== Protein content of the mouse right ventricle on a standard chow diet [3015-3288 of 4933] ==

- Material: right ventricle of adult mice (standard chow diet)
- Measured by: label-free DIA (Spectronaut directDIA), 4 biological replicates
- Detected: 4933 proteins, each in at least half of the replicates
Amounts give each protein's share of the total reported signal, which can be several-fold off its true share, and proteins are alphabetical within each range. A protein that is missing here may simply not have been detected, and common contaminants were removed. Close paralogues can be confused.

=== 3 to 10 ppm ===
Abi3bp (ABI family member 3 binding protein); Acot11 (Acyl-coenzyme A thioesterase 11); Agfg1 (Arf-GAP domain and FG repeat-containing protein 1); Agpat1 (1-acyl-sn-glycerol-3-phosphate acyltransferase alpha); Agpat5 (1-acyl-sn-glycerol-3-phosphate acyltransferase epsilon); Agt (Angiotensinogen); Alkbh7 (Alpha-ketoglutarate-dependent dioxygenase alkB homolog 7, mitochondrial); Alox5ap (Arachidonate 5-lipoxygenase-activating protein); Alpk2 (Alpha-protein kinase 2); Ankh (Mineralization regulator ANKH); Ap3d1 (AP-3 complex subunit delta-1); Ap3s2 (AP-3 complex subunit sigma-2); Arfgap1 (ADP-ribosylation factor GTPase-activating protein 1); Arfgef2 (Brefeldin A-inhibited guanine nucleotide-exchange protein 2); Arfip1 (Arfaptin-1); Arhgef6 (Rho guanine nucleotide exchange factor 6); Arid1a (AT-rich interactive domain-containing protein 1A); Arl2 (ADP-ribosylation factor-like protein 2); Atp2b4 (Plasma membrane calcium-transporting ATPase 4); Atp8a1 (Phospholipid-transporting ATPase IA); Babam2 (BRISC and BRCA1-A complex member 2); Baz1b (Tyrosine-protein kinase BAZ1B).
Bicd2 (Protein bicaudal D homolog 2); Bloc1s1 (Biogenesis of lysosome-related organelles complex 1 subunit 1); Borcs5 (BLOC-1-related complex subunit 5); Btnl9 (Butyrophilin-like protein 9); C5 (Complement C5); C7 (Complement component C7); C8a (Complement component C8 alpha chain); Camp (Cathelicidin antimicrobial peptide); Caskin2 (Caskin-2); Cbx5 (Chromobox protein homolog 5); Ccar1 (Cell division cycle and apoptosis regulator protein 1); Ccdc22 (Coiled-coil domain-containing protein 22); Ccdc93 (Coiled-coil domain-containing protein 93); Cdc37l1 (Hsp90 co-chaperone Cdc37-like 1); Cdc42bpb (Serine/threonine-protein kinase MRCK beta); Cfh (Complement factor H); Chd4 (Chromodomain-helicase-DNA-binding protein 4); Chil3 (Chitinase-like protein 3); Chkb (Choline/ethanolamine kinase); Clasp2 (CLIP-associating protein 2); Cmas (N-acylneuraminate cytidylyltransferase); Cog5 (Conserved oligomeric Golgi complex subunit 5).
Col4a6 (Collagen, type IV, alpha 6); Colgalt1 (Procollagen galactosyltransferase 1); Commd3 (COMM domain-containing protein 3); Corin (Atrial natriuretic peptide-converting enzyme); Cox11 (Cytochrome c oxidase assembly protein COX11, mitochondrial); Crbn (Protein cereblon); Creb1 (Cyclic AMP-responsive element-binding protein 1); Ctsh (Pro-cathepsin H); Cxadr (Coxsackievirus and adenovirus receptor homolog); D17h6s53e (Uncharacterized protein C6orf47 homolog); Dctpp1 (dCTP pyrophosphatase 1); Ddx21 (Nucleolar RNA helicase 2); Dennd4c (DENN domain-containing protein 4C); Dhx30 (ATP-dependent RNA helicase DHX30); Dnajc8 (DnaJ homolog subfamily C member 8); Drap1 (Dr1-associated corepressor); Drg2 (Developmentally-regulated GTP-binding protein 2); Dtymk (Thymidylate kinase); Dynlt3 (Dynein light chain Tctex-type 3); Ecm1 (Extracellular matrix protein 1); Ei24 (Etoposide-induced protein 2.4); Eif1ax (Eukaryotic translation initiation factor 1A, X-chromosomal).
Eif6 (Eukaryotic translation initiation factor 6); Epb41l3 (Band 4.1-like protein 3); Epb42 (Protein 4.2); Eps15 (Epidermal growth factor receptor substrate 15); Eral1 (GTPase Era, mitochondrial); Erc1 (ELKS/RAB6-interacting/CAST family member 1); Erg (Transcriptional regulator ERG); Eri3 (ERI1 exoribonuclease 3); Exoc3 (Exocyst complex component 3); Exog (Nuclease EXOG, mitochondrial); F10 (Coagulation factor X); F11r (Junctional adhesion molecule A); Fam114a2 (Protein FAM114A2); Fasn (Fatty acid synthase); Fbn2 (Fibrillin-2); Fermt3 (Fermitin family homolog 3); Fn3krp (Ketosamine-3-kinase); Fnta (Protein farnesyltransferase/geranylgeranyltransferase type-1 subunit alpha); Fry (Protein furry homolog); Fsip2 (Fibrous sheath-interacting protein 2); Fubp3 (Far upstream element (FUSE) binding protein 3); Gbp6 (Guanylate-binding protein 6).
Gbp9 (Guanylate-binding protein 9); Gclc (Glutamate--cysteine ligase catalytic subunit); Gdpd1 (Lysophospholipase D GDPD1); Ggt5 (Glutathione hydrolase 5 proenzyme); Gid8 (Glucose-induced degradation protein 8 homolog); Gipc1 (PDZ domain-containing protein GIPC1); Gm2a (Ganglioside GM2 activator); Gnb3 (Guanine nucleotide-binding protein G(I)/G(S)/G(T) subunit beta-3); Gng11 (Guanine nucleotide-binding protein G(I)/G(S)/G(O) subunit gamma-11); Gnpda1 (Glucosamine-6-phosphate deaminase 1); Gns (N-acetylglucosamine-6-sulfatase); Gstm4 (Glutathione S-transferase Mu 4); Gstt3 (Glutathione S-transferase theta-3); Gucy1b1 (Guanylate cyclase soluble subunit beta-1); Hbs1l (HBS1-like protein); Hif1an (Hypoxia-inducible factor 1-alpha inhibitor); Hikeshi (Protein Hikeshi); Hip1 (Huntingtin-interacting protein 1); Hnrnpll (Heterogeneous nuclear ribonucleoprotein L-like); Hsd17b7 (3-keto-steroid reductase/17-beta-hydroxysteroid dehydrogenase 7); Hspa14 (Heat shock 70 kDa protein 14); Icam1 (Intercellular adhesion molecule 1).
Idi1 (Isopentenyl-diphosphate Delta-isomerase 1); Ier3ip1 (Immediate early response 3-interacting protein 1); Ifi211 (Interferon-activable protein 211); Igkv12-44 (Immunoglobulin kappa variable 12-44); Inpp4a (phosphatidylinositol-3,4-bisphosphate 4-phosphatase); Isoc2b (Isochorismatase domain-containing protein 2B); Ist1 (IST1 homolog); Itih1 (Inter-alpha-trypsin inhibitor heavy chain H1); Itsn1 (Intersectin-1); Jagn1 (Protein jagunal homolog 1); Jam2 (Junctional adhesion molecule B); Lgalsl (Galectin-related protein); Lhpp (Phospholysine phosphohistidine inorganic pyrophosphate phosphatase); Limd1 (LIM domain-containing protein 1); Lipt1 (Lipoyl amidotransferase LIPT1, mitochondrial); Lman2l (VIP36-like protein); Lmnb2 (Lamin-B2); Lrp1 (Prolow-density lipoprotein receptor-related protein 1); Lsmem1 (Leucine-rich single-pass membrane protein 1); Lypd8l (EP1); Manba (Beta-mannosidase); Mapk12 (Mitogen-activated protein kinase 12).
Mbd2 (Methyl-CpG-binding domain protein 2); Mcf2l (Mcf.2 transforming sequence-like); Mcu (Calcium uniporter protein, mitochondrial); Mief1 (Mitochondrial dynamics protein MID51); Mmgt1 (ER membrane protein complex subunit 5); Mmrn2 (Multimerin-2); Mogs (Mannosyl-oligosaccharide glucosidase); Mrm2 (rRNA methyltransferase 2, mitochondrial); Mrpl35 (Large ribosomal subunit protein bL35m); Mrps11 (Small ribosomal subunit protein uS11m); Mul1 (Mitochondrial ubiquitin ligase activator of NFKB 1); Mybbp1a (Myb-binding protein 1A); Myh8 (Myosin-8); Naa25 (N-alpha-acetyltransferase 25, NatB auxiliary subunit); Naa38 (N-alpha-acetyltransferase 38, NatC auxiliary subunit); Nckap1 (Nck-associated protein 1); Nfib (Nuclear factor 1 B-type); Ngly1 (Peptide-N(4)-(N-acetyl-beta-glucosaminyl)asparagine amidase); Nherf1 (Na(+)/H(+) exchange regulatory cofactor NHE-RF1); Nipsnap3b (Protein NipSnap homolog 3B); Nup35 (Nucleoporin NUP35); Odr4 (Protein odr-4 homolog).
Ogfr (Opioid growth factor receptor); Orm2 (Alpha-1-acid glycoprotein 2); Osbpl11 (Oxysterol-binding protein-related protein 11); Osgep (N(6)-L-threonylcarbamoyladenine synthase); Oxsm (3-oxoacyl-[acyl-carrier-protein] synthase, mitochondrial); Parp1 (Poly [ADP-ribose] polymerase); Pbdc1 (Protein PBDC1); Pcdh1 (Protocadherin 1); Pcna (Proliferating cell nuclear antigen); Pctp (Phosphatidylcholine transfer protein); Pdcl3 (Phosducin-like protein 3); Pde1c (Dual specificity calcium/calmodulin-dependent 3',5'-cyclic nucleotide phosphodiesterase 1C); Pde3a (cGMP-inhibited 3',5'-cyclic phosphodiesterase 3A); Pdgfrb (Platelet-derived growth factor receptor beta); Pdxdc1 (Pyridoxal-dependent decarboxylase domain-containing protein 1); Pet100 (Protein PET100 homolog, mitochondrial); Pex11b (Peroxisomal membrane protein 11B); Pin4 (Peptidyl-prolyl cis-trans isomerase NIMA-interacting 4); Pip4k2b (Phosphatidylinositol 5-phosphate 4-kinase type-2 beta); Pip4k2c (Phosphatidylinositol 5-phosphate 4-kinase type-2 gamma); Pithd1 (PITH domain-containing protein 1); Pkn1 (Serine/threonine-protein kinase N1).
Plaat3 (Phospholipase A and acyltransferase 3); Plcg1 (1-phosphatidylinositol 4,5-bisphosphate phosphodiesterase gamma-1); Ppip5k1 (Inositol hexakisphosphate and diphosphoinositol-pentakisphosphate kinase 1); Ppp1r3d (Protein phosphatase 1 regulatory subunit); Psme3 (Proteasome activator complex subunit 3); Ptdss2 (Phosphatidylserine synthase 2); Ptk2 (Focal adhesion kinase 1); Pvr (Poliovirus receptor); Pxn (Paxillin); Pzp (Pregnancy zone protein); Qsox1 (Sulfhydryl oxidase 1); Rab22a (Ras-related protein Rab-22A); Rangap1 (Ran GTPase-activating protein 1); Rap2b (Ras-related protein Rap-2b); Rbfox2 (RNA binding protein fox-1 homolog 2); Rbp7 (Retinoid-binding protein 7); Rcc2 (Protein RCC2); Rcn3 (Reticulocalbin-3); Rmnd1 (Required for meiotic nuclear division protein 1 homolog); Rnaset2a/Rnaset2b (Ribonuclease T2-A); Rnf123 (E3 ubiquitin-protein ligase RNF123); Rpa1 (Replication protein A 70 kDa DNA-binding subunit).
Rpa3 (Replication protein A 14 kDa subunit); Rragd/Rragc (Ras-related GTP-binding protein D); Rwdd4 (RWD domain-containing protein 4); Scamp2 (Secretory carrier-associated membrane protein 2); Scn5a (Sodium channel protein type 5 subunit alpha); Scrib (Protein scribble homolog); Sdsl (Serine dehydratase-like); Sec16a (Protein transport protein Sec16A); Sec23b (Protein transport protein Sec23B); Selenof (Selenoprotein F); Selenoo (Protein adenylyltransferase SelO, mitochondrial); Sephs2 (Selenide, water dikinase 2); Septin4 (Septin-4); Serpinb1a (Leukocyte elastase inhibitor A); Setd3 (Actin-histidine N-methyltransferase); Sf3b6 (Splicing factor 3B subunit 6); Sh3gl1 (Endophilin-A2); Shank3 (SH3 and multiple ankyrin repeat domains protein 3); Skic3 (Superkiller complex protein 3); Slc12a2 (Solute carrier family 12, member 2); Slc25a10 (Mitochondrial dicarboxylate carrier); Slc25a29 (Mitochondrial basic amino acids transporter).
Slc38a3 (Sodium-coupled neutral amino acid transporter 3); Slfn5 (Schlafen family member 5); Smc3 (Structural maintenance of chromosomes protein 3); Smim12 (Small integral membrane protein 12); Smpd1 (Sphingomyelin phosphodiesterase); Snap47 (Synaptosomal-associated protein 47); Snrnp200 (U5 small nuclear ribonucleoprotein 200 kDa helicase); Snrpb/Snrpn (Small nuclear ribonucleoprotein-associated protein B); Snx18 (Sorting nexin); Son (Protein SON); Sp100 (Nuclear antigen Sp100); Srsf11 (Serine and arginine-rich splicing factor 11); Srsf6 (Serine/arginine-rich splicing factor 6); Ssr3 (Translocon-associated protein subunit gamma); Stambp (STAM-binding protein); Stard7 (StAR-related lipid transfer protein 7, mitochondrial); Stim1 (Stromal interaction molecule 1); Stk38 (Serine/threonine-protein kinase 38); Stmn1 (Stathmin); Sun1 (SUN domain-containing protein 1); Synj1 (Synaptojanin-1); Syp (Synaptophysin).
Tafazzin (Tafazzin); Tapt1 (Transmembrane anterior posterior transformation protein 1); TCAIM (T-cell activation inhibitor, mitochondrial); Tcp11l2 (T-complex protein 11-like protein 2); Tgfb1i1 (Transforming growth factor beta-1-induced transcript 1 protein); Thyn1 (Thymocyte nuclear protein 1); Tkfc (Triokinase/FMN cyclase); Tkt (Transketolase); Tmem106b (Transmembrane protein 106B); Tmem161a (Transmembrane protein 161A); Tnpo2 (Transportin-2); Trabd (TraB domain-containing protein); Trip6 (Thyroid receptor-interacting protein 6); Ttc7b (Tetratricopeptide repeat protein 7B); Ttll12 (Tubulin--tyrosine ligase-like protein 12); Tubg1 (Tubulin gamma-1 chain); Twf1 (Twinfilin-1); Twsg1 (Twisted gastrulation protein homolog 1); Txnip (Thioredoxin-interacting protein); Ube2f (NEDD8-conjugating enzyme UBE2F); Ube2g2 (Ubiquitin-conjugating enzyme E2 G2); Ubr3 (E3 ubiquitin-protein ligase UBR3).
Ucp2 (Dicarboxylate carrier UCP2); Use1 (Vesicle transport protein USE1); Vamp3 (Vesicle-associated membrane protein 3); Vps35 (Vacuolar protein sorting-associated protein 35); Vps45 (Vacuolar protein sorting-associated protein 45); Wars2 (Tryptophan--tRNA ligase, mitochondrial); Wdr37 (WD repeat-containing protein 37); Yif1b (Protein YIF1B); Ythdf3 (YTH domain-containing family protein 3); Zc3h15 (Zinc finger CCCH domain-containing protein 15).